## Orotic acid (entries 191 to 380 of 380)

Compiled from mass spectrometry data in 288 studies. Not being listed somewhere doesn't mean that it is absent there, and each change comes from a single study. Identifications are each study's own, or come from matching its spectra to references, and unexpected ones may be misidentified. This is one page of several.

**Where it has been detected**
- edible part (Ocimum basilicum); 1 study
- rumen fluid (Ovis aries); 1 study
- fruit (Phoenix dactylifera); 1 study
- cultured cells (Plasmodium falciparum); 1 study
- fruit (Prunus armeniaca); 1 study
- duodenum (Rattus norvegicus); 1 study
- ileum (Rattus norvegicus); 1 study
- amniotic fluid (Rattus norvegicus); 1 study
- lung (Rattus norvegicus); 1 study
- urine (Rattus norvegicus); 1 study
- blood serum (Rattus norvegicus); 1 study
- cerebral cortex (Rattus norvegicus); 1 study
- right atrium (Rattus norvegicus); 1 study
- cultured cells (Salmonella enterica); 1 study
- edible part (Solanum lycopersicum); 1 study
- edible part (Spinacia oleracea); 1 study
- cultured cells (Staphylococcus aureus); 1 study
- cultured cells (Streptococcus gordonii); 1 study
- feces (Sus scrofa); 1 study
- feces (Sus scrofa with Escherichia coli); 1 study
- cultured cells (Toxoplasma gondii); 1 study
- tachyzoites (Toxoplasma gondii); 1 study
- cultured cells (Trypanosoma brucei brucei); 1 study
- tadpole (Xenopus tropicalis); 1 study
- tail (Xenopus tropicalis); 1 study
- whole tadpole (Xenopus tropicalis); 1 study
- leaf (Zea mays); 1 study
- edible part (Zea mays); 1 study
- small intestine contents (microbial community with Mus musculus); 1 study
- feces (microbial community with Canis lupus familiaris); 1 study
- seawater (microbial community); 1 study
- sea ice (microbial community); 1 study
- lake water column (microbial community); 1 study
- oceanic water column (microbial community); 1 study

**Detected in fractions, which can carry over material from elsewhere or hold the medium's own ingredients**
- culture medium (Mus musculus); 2 studies
- cultured cells, culture medium (Acutalibacter muris); 1 study
- cultured cells, culture medium (Akkermansia muciniphila); 1 study
- egg, polar extract (Apis mellifera); 1 study
- cultured cells, culture medium (Bacteroides caecimuris); 1 study
- cultured cells, culture medium (Bifidobacterium animalis); 1 study
- cultured cells, culture medium (Blautia coccoides); 1 study
- cultured cells, culture medium (Clostridium innocuum); 1 study
- cultured cells, culture medium (Eggerthella lenta); 1 study
- cultured cells, culture medium (Escherichia coli); 1 study
- cultured cells, culture medium (Flavonifractor plautii); 1 study
- cardiac fibroblasts, culture medium (Homo sapiens); 1 study
- erythrocyte culture medium, culture medium (Homo sapiens); 1 study
- erythrocyte culture medium, culture medium (Homo sapiens with Babesia divergens); 1 study
- cultured cells, culture medium (Limosilactobacillus reuteri); 1 study
- cultured cells, culture medium (Muribaculum intestinale); 1 study
- heart interstitial fluid, interstitial fluid (Mus musculus); 1 study
- kidney interstitial fluid, interstitial fluid (Mus musculus); 1 study
- liver interstitial fluid, interstitial fluid (Mus musculus); 1 study
- lung interstitial fluid, interstitial fluid (Mus musculus); 1 study
- mesenchymal stem cells, cytosol (Mus musculus); 1 study
- mesenchymal stem cells, mitochondria (Mus musculus); 1 study
- cultured cells, culture medium (Turicimonas muris); 1 study

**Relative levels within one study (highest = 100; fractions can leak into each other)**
- Canis lupus familiaris: ileum 100, duodenum 42, rectum 13, colon 9
- Mus musculus: kidney 100, lung 62, liver 38, heart 26
- Mus musculus: liver interstitial fluid interstitial fluid 100, heart interstitial fluid interstitial fluid 23, lung interstitial fluid interstitial fluid 18, kidney interstitial fluid interstitial fluid 16
- Homo sapiens: 786-M2A cells 100, HK-2 cells 43, 786-M1A cells 18, 786-O cells 15

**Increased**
- antimycin and myxothiazol (24 h) vs ethanol vehicle, in wild-type cells [human 143B osteosarcoma cells]: 3.9× (n=3)
- 786-M1A metastatic renal carcinoma cells vs HK2 kidney epithelial cells [conditioned culture medium of human 786-M1A renal carcinoma cells vs conditioned culture medium of human HK2 kidney epithelial cells]: 2.4× (n=5)
- 786-M2A ccRCC cells vs HK2 renal epithelial cells [human 786-M2A clear cell renal carcinoma metastatic cells cultured in Plasmax with 2.5% FBS vs human HK2 renal proximal tubule epithelial cells cultured in Plasmax with 2.5% FBS]: 1.8× (n=12)
- 786-O renal carcinoma cells vs HK2 kidney epithelial cells [conditioned culture medium of human 786-O renal carcinoma cells vs conditioned culture medium of human HK2 kidney epithelial cells]: 1.9× (n=5)
- A-485 vs DMSO, both with doxycycline [human A549 lung cancer cells with doxycycline-inducible NRF2 shRNA and luciferase control]: 2.6× (n=4)
- Plasmodium chabaudi infection vs uninfected [plasma of female NZO/HILtJ mice]: 2.3× (n=10)
- 8% hypoxia for 2 days vs normoxia [serum of mice]: 1.8× (n=8)
- PHD inhibitor IOX2 vs vehicle [blood serum of mice]: 1.8× (n=7)
- CSF1-Fc vs saline, both fasted 24 h [serum of adult male mice]: 2.1× (n=4)
- STZ plus high-fat diet (STAM) vs control at 10 weeks of age [serum of male C57BL/6 STAM-model mice at 10 weeks of age]: 1.8× (n=5)
- cachectic vs non-cachectic C26 tumor, both on isocaloric feeding [serum of adult male CD2F1 mice bearing C26 colon carcinoma tumors]: 1.6× (n=10)
- Fbxo7 LacZ/LacZ mutant vs wild type, both activated for 48 h [CD4+ T cells isolated from spleens of Fbxo7 LacZ mice and activated in culture with anti-CD3 and anti-CD28]: 1.9× (n=6)
- streptomycin treatment vs untreated [cecal contents of adult C57BL/6 mice]: quantified only in Cecum streptomycin (n=4)
- vancomycin vs placebo, both on high-fat diet [cecal contents of 129S1/SvImJ mice]: 5.9× (n=4)
- metronidazole vs placebo, both on high-fat diet [cecal contents of 129S6/SvEvTac mice]: 21× (n=4)
- vancomycin vs placebo, both on high-fat diet [cecal contents of 129S6/SvEvTac mice]: 19× (n=4)
- vancomycin vs placebo, both on high-fat diet [cecal contents of C57BL/6J mice]: 7× (n=4)
- ampicillin vs vehicle, both with mock gavage [cecum tissue of 8-week-old female C57BL/6J mice]: 1.7× (n=5)
- Citrobacter rodentium infection vs untreated, in Acod1-/- mice [colon tissue of adult Acod1-/- C57BL/6 mice]: 7.1× (n=5)
- DSM 2243 culture vs uninoculated medium, both with 1 mM acetate at 50 h [culture supernatant of Eggerthella lenta in defined EDM1 medium]: 9.5× (n=3)
- AB8n2 culture vs uninoculated medium, both with 1 mM acetate at 50 h [culture supernatant of Eggerthella lenta in defined EDM1 medium]: 14× (n=3)
- Valencia culture vs uninoculated medium, both with 1 mM acetate at 50 h [culture supernatant of Eggerthella lenta in defined EDM1 medium]: 18× (n=3)
- DSM 2243 culture vs uninoculated medium, both with 10 mM acetate at 50 h [culture supernatant of Eggerthella lenta in defined EDM1 medium]: 16× (n=3); this study has 5 more such comparisons
- Babesia divergens infection vs uninfected [culture supernatant of human A+ erythrocyte cultures]: 4.7× (n=5)
- inosine (48 h) vs vehicle [lineage-depleted erythroid progenitor cells from E14.5 mouse fetal liver, expanded in culture]: 2.8× (n=3)
- age 2 months vs birth [feces of infants and young children]: 2.4× (n=40)
- age 6 months vs birth [feces of infants and young children]: 3.5× (n=40)
- age 24 months vs birth [feces of infants and young children]: 2.2× (n=40)
- white-fleshed vs orange-fleshed cultivars [fruit flesh of loquat cultivars]: 1.7× (n=7)
- mutant IDH1 (NPAI) vs NPA [neurosphere cultures of primary glioblastoma cells from mice]: 4.9× (n=4)
- CHCHD10 S55L mutant vs wild type at 125 days [heart tissue of mice]: 3× (n=6)
- CHCHD10 S55L mutant vs wild type at 225 days [heart tissue of mice]: 3.5× (n=5)
- exosomes containing CtBP2 vs exosomes lacking CtBP2 [human IMR90 fibroblasts treated with mouse embryonic fibroblast exosomes]: 2.1× (n=3)
- atovaquone (10x IC50, 2.5 h) vs untreated, drug-sensitive D6 strain [trophozoite-stage Plasmodium falciparum-infected human red blood cells]: 24× (n=3)
- P. falciparum-infected vs uninfected red blood cells, both untreated [magnetically purified Plasmodium falciparum 3D7 trophozoite-infected human red blood cells vs uninfected human red blood cells]: 400× (n=3, technical repeats)
- MMV1578884 (10x IC50, 2.5 h) vs no drug [purified 3D7 Plasmodium falciparum-infected human red blood cells]: 5.3× (n=3)
- compound 25 vs DMSO [magnet-purified trophozoite-stage Plasmodium falciparum 3D7-infected human red blood cells]: 8.7× (n=4)
- atovaquone vs DMSO [magnet-purified trophozoite-stage Plasmodium falciparum 3D7-infected human red blood cells]: 8.9× (n=4)
- Dars2 knockout vs control, both Dars2 fl/fl mice given tamoxifen [intestinal epithelial cells from the proximal small intestine of adult Dars2 fl/fl mice]: 6.4× (n=8)
- ndufs2-/- vs wild type [whole 7-day-old zebrafish larvae]: quantified only in ndufs2 mutant (n=3)
- Mul1 knockout vs wild type, both on high-fat diet [liver of adult mice fed a high-fat diet for 16 weeks]: 5.8× (n=4)
- ozone (2 ppm, 3 h) vs room air in db/db mice [lungs of 10-week-old female db/db mice]: 1.6× (n=8)
- ozone vs air, both on control water [lung tissue of adult male C57BL/6J mice]: 2.9× (n=8)
- ozone vs air, both on antibiotic water [lung tissue of adult male C57BL/6J mice]: 1.7× (n=7)
- AICAR (500 nM) vs vehicle, both in 2000 nM folic acid [mouse erythroleukemia (MEL) cells]: 120× (n=3)
- amoxicillin vs vehicle [luminal contents of the mid small intestine of C57BL/6 mice]: 2.8× (n=6)
- Babesia divergens infection vs uninfected [human A+ erythrocyte cultures (pellets)]: 8.8× (n=3)
- monocrotaline with vehicle vs control [right ventricular free wall of adult male rats]: 1.6× (n=10)
- pasture-finished vs grain-finished [cooked pectoralis profundus muscle of Black Angus cattle]: 2.1× (n=17)
- ASCL1-high neuroendocrine floaters vs ASCL1-low non-neuroendocrine stickers [small cell lung cancer cells derived from Rb1/Trp53 floxed (RP) mouse tumours]: 3.1× (n=10)
- SPF microbiota colonization vs germ-free [spleen of 12-week-old mice]: 1.8× (n=7)
- sodium fluoroacetate (500 µM, 3 d) vs solvent control [Toxoplasma gondii tachyzoites grown in human myotube cultures and filter-purified]: 5.1× (n=3)
- AP20187 4 h vs vehicle, wild-type ATF4 [human U2OS osteosarcoma cells with AP20187-dimerizable PERK]: 2.6× (n=3)
- AP20187 8 h vs vehicle, wild-type ATF4 [human U2OS osteosarcoma cells with AP20187-dimerizable PERK]: 1.7× (n=3)
- AP20187 24 h vs vehicle, wild-type ATF4 [human U2OS osteosarcoma cells with AP20187-dimerizable PERK]: 4.5× (n=3)
- AP20187 4 h vs vehicle, ATF4 knockout [human U2OS osteosarcoma cells with AP20187-dimerizable PERK]: 2.9× (n=3); this study has 2 more such comparisons
- cholelithiasis with Liver-Gallbladder Damp-Heat syndrome vs healthy [urine of adults with cholelithiasis vs urine of adults]: 1.7× (n=28)
- human IMPDH2 S160del overexpression vs uninjected [whole stage 41 Xenopus tropicalis tadpoles]: 2.7× (n=5)
- human IMPDH2 S160del vs wild-type human IMPDH2 overexpression [whole stage 41 Xenopus tropicalis tadpoles]: 2.2× (n=5)

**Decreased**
- IL-4 (20 ng/ml, 16 h) vs untreated, in wild-type [bone marrow-derived macrophages from C57BL/6J mice]: 5× (n=4)
- 5 uM Fasnall vs untreated [human BT-474 breast cancer cells (intracellular metabolites)]: 2.5× (n=3)
- 40 uM Fasnall vs untreated [human BT-474 breast cancer cells (intracellular metabolites)]: 3.4× (n=3)
- G6pd knockout vs G6pd control [activated splenic naive CD8+ T cells from male C57BL/6J mice, cultured with anti-CD3, anti-CD28 and IL-2 for 24 h]: 32× (n=3)
- high-fat diet (placebo water) vs chow diet [cecal contents of 129S1/SvImJ mice]: 2.8× (n=4)
- high-fat diet (placebo water) vs chow diet [cecal contents of 129S6/SvEvTac mice]: 5.9× (n=4)
- 30 h after C. difficile challenge vs before challenge [cecal content of cefoperazone-treated adult C57BL/6 mice]: 5.3× (n=7)
- wild-type C. difficile R20291 infection vs uninfected [cecal contents of gnotobiotic Swiss Webster mice colonized with B. thetaiotaomicron, C. sporogenes and E. coli]: 7.6× (n=4)
- wild-type vs toxin-deficient C. difficile R20291 infection [cecal contents of gnotobiotic Swiss Webster mice colonized with B. thetaiotaomicron, C. sporogenes and E. coli]: 4.6× (n=5)
- simplified microbiota colonization vs germ-free [cecum content of 12-week-old mice]: 2.1× (n=8)
- ridA knockout vs wild type [Salmonella enterica serovar Typhimurium cells grown in M9 minimal medium]: 1.9× (n=6)
- atovaquone vs DMSO [trophozoite-stage Plasmodium falciparum 3D7 parasites in cultured human red blood cells]: 2.8× (n=4)
- MIPS15 (1 µM, 5 h) vs DMSO [cultured bloodstream-form Trypanosoma brucei brucei strain 427 cells]: 4.4× (n=4)
- 37 °C vs 30 °C, wild type [Saccharomyces cerevisiae cells grown in YPGE medium]: 5× (n=5)
- 37 °C vs 30 °C, atg3 null [Saccharomyces cerevisiae cells grown in YPGE medium]: 5.5× (n=5)
- 37 °C vs 30 °C, atg32 null [Saccharomyces cerevisiae cells grown in YPGE medium]: 4.8× (n=5)
- rapamycin vs DMSO, gem1 knockout [Saccharomyces cerevisiae cells grown in YPAD medium]: 1.8× (n=4)
- 5% D-tagatose vs no D-tagatose, both with 0.2% glucose [Streptococcus gordonii DL1 cells grown in chemically defined medium with 0.2% glucose]: 25× (n=4)
- Clostridium innocuum culture vs uninoculated medium [culture supernatant of Clostridium innocuum grown anaerobically in modified BHI broth vs uninoculated modified BHI broth processed like culture supernatants]: 1.9× (n=4)
- Enterococcus faecalis culture vs uninoculated medium [culture supernatant of Enterococcus faecalis grown anaerobically in modified BHI broth vs uninoculated modified BHI broth processed like culture supernatants]: quantified only in Media control (n=4)
- Blautia coccoides culture vs uninoculated medium [culture supernatant of Blautia coccoides grown anaerobically in modified BHI broth vs uninoculated modified BHI broth processed like culture supernatants]: 2.6× (n=4)
- MOPS rich medium vs MOPS minimal medium, growth stages pooled [Escherichia coli BW25113 cells grown in MOPS rich medium vs Escherichia coli BW25113 cells grown in MOPS minimal medium with glucose]: 200× (n=12)
- 2 h methionine removal vs 0 h (methionine-supplemented) [met6 knockout Saccharomyces cerevisiae CEN.PK cells]: 3.3× (n=3)
- 4 h methionine removal vs 0 h (methionine-supplemented) [met6 knockout Saccharomyces cerevisiae CEN.PK cells]: 8.8× (n=3)
- 15 h methionine removal vs 0 h (methionine-supplemented) [met6 knockout Saccharomyces cerevisiae CEN.PK cells]: 44× (n=3)
- 2 h after SAM withdrawal vs 0 h [SAM1 SAM2 double-knockout Saccharomyces cerevisiae cells (CEN.PK)]: 2.4× (n=3)
- 4 h after SAM withdrawal vs 0 h [SAM1 SAM2 double-knockout Saccharomyces cerevisiae cells (CEN.PK)]: 7.4× (n=3)
- 6 h after SAM withdrawal vs 0 h [SAM1 SAM2 double-knockout Saccharomyces cerevisiae cells (CEN.PK)]: 12× (n=3)
- 15 h after SAM withdrawal vs 0 h [SAM1 SAM2 double-knockout Saccharomyces cerevisiae cells (CEN.PK)]: 14× (n=3)
- clindamycin with placebo (days 26-28) vs baseline [feces of healthy adult domestic shorthair cats]: 4× (n=8)
- clindamycin with placebo (end of 21-day treatment) vs baseline [feces of healthy adult domestic shorthair research cats]: 7.4× (n=4)
- clindamycin with synbiotic (end of 21-day treatment) vs baseline [feces of healthy adult domestic shorthair research cats]: 7.1× (n=7)
- CKi (8 h) vs untreated [cultured human glioblastoma cells]: quantified only in control (n=3)
- LPS (3 mg/kg, 18 h) vs sham control [hearts of young adult (10-week-old) male C57BL/6J mice]: 1.7× (n=6)
- 20 mM N-methyl-arginine vs PBS vehicle, in sgTomato control cells [human HEK293 cells grown in DMEM with 10% dialyzed FBS]: 2.5× (n=3)
- 20 mM N-methyl-arginine vs PBS vehicle, in ALDH7A1 knockout cells [human HEK293 cells grown in DMEM with 10% dialyzed FBS]: 2.3× (n=3)
- DON vs untreated [HY19636 mouse pancreatic ductal adenocarcinoma cells]: quantified only in Control (n=3)
- DRP-104 vs untreated [HY19636 mouse pancreatic ductal adenocarcinoma cells]: quantified only in Control (n=3)
- indolmycin vs untreated, 68 h after drug administration (second cycle, 24 hpi) [P. falciparum 3D7-infected human erythrocyte cultures]: 1.8× (n=3)
- indolmycin vs untreated, 88 h after drug administration (second cycle, 44 hpi) [P. falciparum 3D7-infected human erythrocyte cultures]: 2.2× (n=3)
- MMV019721 (10x IC50, 2.5 h) vs untreated [magnetically enriched Plasmodium falciparum 3D7-infected human red blood cells in culture]: 1.8× (n=6)
- MMV084978 (10x IC50, 2.5 h) vs untreated [magnetically enriched Plasmodium falciparum 3D7-infected human red blood cells in culture]: 2.7× (n=6)
- RYL-552 (10x IC50, 2.5 h) vs untreated [MACS-purified trophozoite-stage Plasmodium falciparum-infected red blood cells from culture]: 2.1× (n=3)
- atovaquone (10x IC50, 2.5 h) vs untreated [MACS-purified trophozoite-stage Plasmodium falciparum 3D7-infected human red blood cells]: 1.6× (n=3)
- TCMDC-124553 (10x IC50, 2.5 h) vs no drug [purified 3D7 Plasmodium falciparum-infected human red blood cells]: 1.6× (n=3)
- artemisinin vs DMSO control [MACS-purified Plasmodium falciparum 3D7 infected human red blood cells at about 24 h post-invasion]: 1.7× (n=9)
- 1000 nM methotrexate (24 h) vs vehicle [human K562 cells]: 9.5× (n=10)
- 100 nM folic acid vs 2,000 nM folic acid (6 days) [human K562 cells cultured in RPMI]: 1.7× (n=4)
- 100 nM folic acid vs 2000 nM folic acid [human K562 cells]: 3.3× (n=3)
- SHIN1 (1.25 uM, 48 h) vs vehicle, both in 2000 nM folic acid [human K562 cells]: 4× (n=3)
- 50 nM vs 2000 nM folic acid for 48 h [human K562 cells]: 1.7× (n=3)
- 20 nM vs 2000 nM folic acid for 48 h [human K562 cells]: 1.6× (n=3)
- 0 nM vs 2000 nM folic acid for 48 h [human K562 cells]: 2.2× (n=3)
- 100 nM vs 2000 nM folic acid for 6 days, both with vehicle [human K562 cells]: 5.3× (n=4)
- GF109203X (5 µM, 6 days) vs vehicle, both in 2000 nM folic acid [human K562 cells]: 1.6× (n=4)
- Fh1 knockout vs Fh1 floxed, both with Cas9 only [Fh1 floxed mouse kidney epithelial cells expressing Cas9]: 1.6× (n=3)
- 100 nM folic acid vs 2000 nM folic acid, both with vehicle [mouse erythroleukemia (MEL) cells]: 1.6× (n=3)
- hypoxia vs normoxia [cytosolic fraction of mouse bone marrow mesenchymal stem cells, cultured]: quantified only in normoxia (n=4)
- ceftriaxone (1 h) vs untreated [NIH 3T3 mouse fibroblast cells]: 2.2× (n=4)
- SC144 vs vehicle, both in monocrotaline rats [right ventricular free wall of adult male rats]: 1.7× (n=10)
- g6pdi vs DMSO [whole stage 41-43 Xenopus tropicalis tadpoles]: 2× (n=3)
- ginsenosides (0.25 mg/mL, 12 h) vs untreated [cultured human tumor cells]: 23× (n=6)
- six-member bacterial community vs germ-free [urine of adult male Swiss Webster mice]: 2.3× (n=3)
- Clostridium sporogenes mono-colonization vs germ-free [urine of adult male Swiss Webster mice]: 3× (n=3)

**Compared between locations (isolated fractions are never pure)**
- cerebellum vs cerebral cortex, both 16 weeks old [Mus musculus]: 1.6× lower (n=16)
- colon vs ileum [intestinal contents of healthy adult dogs]: 4.3× lower (n=6)
- kidney vs heart [Mus musculus]: 2.7× higher (n=8)
- kidney vs heart interstitial fluid [Mus musculus interstitial fluid]: 1.9× lower (n=8)
- liver vs heart interstitial fluid [Mus musculus interstitial fluid]: 2.6× higher (n=8)
- lung vs heart [Mus musculus]: 2.2× higher (n=7)